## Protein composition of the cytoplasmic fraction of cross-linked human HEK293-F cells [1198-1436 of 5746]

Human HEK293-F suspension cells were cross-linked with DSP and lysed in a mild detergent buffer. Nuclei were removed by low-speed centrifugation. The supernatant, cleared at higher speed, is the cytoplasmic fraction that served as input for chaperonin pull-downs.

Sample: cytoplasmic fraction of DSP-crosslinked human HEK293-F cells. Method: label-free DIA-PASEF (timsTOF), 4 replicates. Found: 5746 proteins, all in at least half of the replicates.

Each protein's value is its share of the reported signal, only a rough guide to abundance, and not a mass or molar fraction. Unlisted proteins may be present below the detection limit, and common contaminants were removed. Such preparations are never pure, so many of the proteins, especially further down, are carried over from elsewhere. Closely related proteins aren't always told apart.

| symbol | share (ppm) | annotated in |
| --- | --- | --- |
| EPHX1 | 120 | microsome membrane and endoplasmic reticulum |
| MOGS | 120 | endoplasmic reticulum |
| GLB1 | 120 | lysosome and cytoplasm |
| ALDH4A1 | 120 | mitochondrion |
| PON2 | 120 |  |
| UAP1 | 120 | cytoplasm and cytosol |
| PM20D2 | 120 |  |
| DDX20 | 120 | cytoplasm and nucleus |
| KYAT3 | 120 |  |
| HEXB | 120 | lysosome and cytoplasmic vesicle |
| CCDC47 | 120 | endoplasmic reticulum and rough endoplasmic reticulum membrane |
| GRSF1 | 120 | mitochondrion and cytoplasm |
| EMG1 | 120 | nucleus and nucleolus |
| SLK | 120 | cytoplasm |
| ATP6V1B2 | 120 | apical cell membrane and melanosome |
| FDX1 | 120 | mitochondrion |
| ARL8B | 120 | late endosome membrane and lysosome |
| CSRP2 | 120 | nucleus |
| FBXO9 | 120 | cytoplasm |
| PSMG3 | 120 |  |
| ETHE1 | 120 | cytoplasm and nucleus |
| NUBP2 | 120 | nucleus and cytoplasm |
| PRKAR2A | 120 | cytoplasm and cell membrane |
| SLC1A5 | 120 | cell membrane and melanosome |
| CSK | 120 | cytoplasm and cell membrane |
| PAPSS1 | 120 |  |
| DNAJB11 | 120 | endoplasmic reticulum |
| UQCRC2 | 120 | mitochondrion |
| ERP44 | 120 | endoplasmic reticulum |
| ADD1 | 120 | cytoplasm and cytoskeleton |
| ENOPH1 | 120 | cytoplasm and nucleus |
| TXNDC9 | 120 | cytoplasm and nucleus |
| GSTZ1 | 120 |  |
| RAB8A | 120 | cell membrane and Golgi |
| HBS1L | 120 | cytoplasm |
| DHRS7 | 120 | endoplasmic reticulum |
| SBDS | 120 | cytoplasm and nucleus |
| TSFM | 120 | mitochondrion |
| FKBP8 | 120 | mitochondrion |
| FUBP3 | 120 | nucleus |
| GMFB | 120 |  |
| PRPSAP1 | 120 |  |
| KLC1 | 120 | cell projection and growth cone |
| SEC61A1 | 120 | endoplasmic reticulum |
| IFT27 | 120 | cell projection and cilium |
| RRAGC | 120 | cytoplasm and nucleus |
| TTC39A | 120 |  |
| WASF2 | 120 | cytoplasm and cytoskeleton |
| SKIC2 | 120 | nucleus and cytoplasm |
| MAP1S | 120 | nucleus and cytoplasm |
| NCAPD2 | 120 | nucleus and cytoplasm |
| NDRG3 | 120 |  |
| SETD7 | 120 | nucleus and chromosome |
| CAMK2D | 120 | cell membrane and sarcolemma |
| KPNA3 | 120 | cytoplasm and nucleus |
| PDLIM5 | 120 | postsynaptic density and presynapse |
| MARCKS | 120 | cell membrane and cytoplasm |
| NCKAP1 | 120 | cell membrane and cell projection |
| H2AZ1/H2AZ2 | 120 | nucleus and chromosome |
| HMGN5 | 120 | nucleus |
| PDXP | 110 | cytoplasm and cytosol |
| DERA | 110 | cytoplasm and cytoplasmic granule |
| RSU1 | 110 |  |
| UBA5 | 110 |  |
| HEBP2 | 110 | cytoplasm and mitochondrion |
| CHAC2 | 110 | cytoplasm and cytosol |
| MT2A/MT1G/MT1X | 110 |  |
| AP3M1 | 110 | Golgi and cytoplasmic vesicle membrane |
| ACADM | 110 | mitochondrion |
| SF3A3 | 110 | nucleus |
| DYNC1LI2 | 110 | cytoplasm and cytoskeleton |
| FDXR | 110 | mitochondrion |
| AP1M1 | 110 | Golgi and cytoplasmic vesicle |
| MAGOHB | 110 | nucleus |
| CAT | 110 | peroxisome |
| AP2A2 | 110 | cell membrane and membrane |
| GMPPB | 110 | cytoplasm |
| ATG3 | 110 | cytoplasm |
| COPS5 | 110 | cytoplasm and cytosol |
| TRIP4 | 110 | nucleus and cytoplasm |
| SRRM2 | 110 | nucleus |
| GSTM2 | 110 | cytoplasm |
| SSR3 | 110 | endoplasmic reticulum |
| FTO | 110 |  |
| BCL2L2-PABPN1 | 110 |  |
| PNPT1 | 110 | cytoplasm and mitochondrion |
| GEMIN6 | 110 | nucleus and nucleoplasm |
| TIMM50 | 110 | mitochondrion and nucleus |
| GORASP2 | 110 | Golgi and endoplasmic reticulum |
| RPS6KA3 | 110 | nucleus and cytoplasm |
| HK1 | 110 | mitochondrion and cytoplasm |
| GTF2I | 110 |  |
| TPD52L1 | 110 |  |
| LYN | 110 | cell membrane and nucleus |
| DNAAF5 | 110 | cytoplasm and dynein axonemal particle |
| ATP5IF1 | 110 | mitochondrion |
| UCHL3 | 110 | cytoplasm |
| IARS2 | 110 | mitochondrion |
| EMD | 110 | nucleus |
| SEC31A | 110 | cytoplasm and cytoplasmic vesicle |
| SRSF1 | 110 | cytoplasm and nucleus |
| EIF2B3 | 110 | cytoplasm and cytosol |
| PLOD2 | 110 | rough endoplasmic reticulum membrane |
| ACSL3 | 110 | mitochondrion and peroxisome |
| SLC25A6 | 110 | mitochondrion and membrane |
| TOP1 | 110 | nucleus and nucleolus |
| SF3A1 | 110 | nucleus |
| CARS1 | 110 | cytoplasm |
| PTPN11 | 110 | cytoplasm and nucleus |
| GTF2F1 | 110 | nucleus |
| DDI2 | 110 | cytoplasm and cytosol |
| ELP1 | 110 | cytoplasm and nucleus |
| ALDH6A1 | 110 | mitochondrion |
| NADK2 | 110 | mitochondrion |
| TRMT112 | 110 | nucleus and nucleoplasm |
| MRE11 | 110 | nucleus and chromosome |
| PFKM | 110 | cytoplasm |
| EIF2B4 | 110 | cytoplasm and cytosol |
| CNP | 110 | membrane and melanosome |
| CC2D1B | 110 | nucleus |
| NUP93 | 110 | nucleus and nuclear pore complex |
| RRAGA | 110 | cytoplasm and nucleus |
| SMAD2 | 110 | cytoplasm and nucleus |
| TIMM44 | 110 | mitochondrion |
| RAB2A | 110 | endoplasmic reticulum and melanosome |
| PTPA | 110 |  |
| YKT6 | 110 | cytoplasm and cytosol |
| CUL1 | 110 |  |
| ME1 | 110 | cytoplasm |
| TPP2 | 110 | cytoplasm and nucleus |
| FAHD2A | 110 | mitochondrion |
| FAM98A | 110 |  |
| MMAB | 110 | mitochondrion |
| CSRP1 | 110 | nucleus |
| GCDH | 110 | mitochondrion |
| TCEA1 | 110 | nucleus |
| UQCRC1 | 110 | mitochondrion |
| H0YC42 | 110 |  |
| OSBPL9 | 110 | late endosome membrane and Golgi |
| NHLRC2 | 110 | cytoplasm and cytosol |
| CSNK2A1 | 110 | nucleus |
| CBX5 | 110 | nucleus and chromosome |
| TFAM | 110 | mitochondrion |
| GRWD1 | 110 | nucleus and nucleolus |
| PGRMC2 | 110 | membrane and nucleus |
| TBC1D4 | 110 | cytoplasm |
| HNRNPUL1 | 110 | nucleus |
| PAAF1 | 110 |  |
| SNX1 | 110 | endosome membrane and Golgi |
| AK3 | 110 | mitochondrion |
| RAD50 | 110 | nucleus and chromosome |
| IGF2R | 110 | Golgi and endosome membrane |
| AHCYL1 | 110 | endoplasmic reticulum and cytoplasm |
| ACBD3 | 110 | Golgi and mitochondrion |
| POLDIP2 | 110 | mitochondrion and nucleus |
| BCAT2 | 110 | mitochondrion |
| ARL1 | 110 | Golgi and membrane |
| SCARB2 | 100 | lysosome |
| SRPK1 | 100 | cytoplasm and nucleus |
| NEMF | 100 | cytoplasm and cytosol |
| USP10 | 100 | cytoplasm and nucleus |
| PLOD1 | 100 | rough endoplasmic reticulum membrane |
| PITHD1 | 100 | cytoplasm |
| GLMN | 100 |  |
| GYS1 | 100 |  |
| ABCD3 | 100 | peroxisome |
| CYB5B | 100 | mitochondrion |
| MAP2K1 | 100 | cytoplasm and cytoskeleton |
| GPD1L | 100 | cytoplasm |
| SDHB | 100 | mitochondrion |
| BDH2 | 100 | cytoplasm |
| AGL | 100 | cytoplasm |
| DAZAP1 | 100 |  |
| PSMD10 | 100 | cytoplasm and nucleus |
| QRSL1 | 100 | mitochondrion |
| ALDH1B1 | 100 | mitochondrion |
| POLR2H | 100 | nucleus and nucleolus |
| UBR4 | 100 | cytoplasm and cytoskeleton |
| ZW10 | 100 | cytoplasm and endoplasmic reticulum |
| HEATR3 | 100 |  |
| XPO7 | 100 | cytoplasm and nucleus |
| ARAF | 100 |  |
| CIRBP | 100 | nucleus and nucleoplasm |
| PSIP1 | 100 | nucleus |
| SHTN1 | 100 | perikaryon and cell projection |
| PAM16 | 100 |  |
| WNK1 | 100 | cytoplasm and nucleus |
| MTDH | 100 | endoplasmic reticulum and nucleus |
| NELFCD | 100 | nucleus |
| A0A1W2PNV4 | 100 |  |
| LPCAT1 | 100 | endoplasmic reticulum and Golgi |
| SEC24C | 100 | cytoplasmic vesicle and copii-coated vesicle membrane |
| MOV10 | 100 | cytoplasm and p-body |
| MAPRE2 | 100 | cytoplasm and cytoskeleton |
| GABARAPL2 | 100 | cytoplasmic vesicle and autophagosome |
| PRKRA | 100 | cytoplasm and perinuclear region |
| DCUN1D1 | 100 | nucleus and cytoplasm |
| LTV1 | 100 | cytoplasm |
| RBM8A | 100 | nucleus and cytoplasm |
| SNRPA | 100 | nucleus |
| RAB21 | 100 | endoplasmic reticulum and Golgi |
| CD81 | 100 | cell membrane and basolateral cell membrane |
| SF3B2 | 100 | nucleus |
| SKIC3 | 100 | cytoplasm and nucleus |
| SNX27 | 100 | early endosome membrane and cytoplasm |
| RAB9A | 100 | cell membrane and endoplasmic reticulum |
| ABHD14B | 100 | cytoplasm and nucleus |
| RAB5A | 100 | cell membrane and early endosome membrane |
| REEP5 | 100 | endoplasmic reticulum and sarcoplasmic reticulum membrane |
| ACAA2 | 100 | mitochondrion |
| SRRM1 | 100 | nucleus |
| VPS4A | 100 | late endosome membrane and midbody |
| ACTL6A | 100 | nucleus |
| CUL4B | 100 | cytoplasm and nucleus |
| KDM3B | 100 | nucleus |
| TMED9 | 100 | endoplasmic reticulum and Golgi |
| MPDU1 | 99 | membrane |
| RHEB | 99 | endomembrane system and lysosome |
| ARF6 | 99 | cytoplasm and cytosol |
| DDX39A | 99 | nucleus and cytoplasm |
| CFDP1 | 99 | chromosome and centromere |
| GEMIN4 | 99 | cytoplasm and nucleus |
| EIF4B | 99 |  |
| ALKBH5 | 99 | nucleus |
| DPYSL5 | 99 | cytoplasm |
| ARG2 | 99 | mitochondrion |
| OGA | 98 | nucleus and cytoplasm |
| NCDN | 98 | cytoplasm and cytosol |
| FBXO3 | 98 | nucleus |
| DR1 | 98 | nucleus |
| ADISSP | 98 | secreted |
| POLR1C | 98 | nucleus and nucleolus |
| ANXA4 | 98 | zymogen granule membrane |
| VDAC3 | 98 | mitochondrion and membrane |
| DCAF7 | 98 | cytoplasm and nucleus |
| TCOF1 | 98 | nucleus and nucleolus |
| TMEM38B | 98 | endoplasmic reticulum |
| PRXL2A | 98 | cytoplasm and secreted |
| ABI1 | 98 | cytoplasm and nucleus |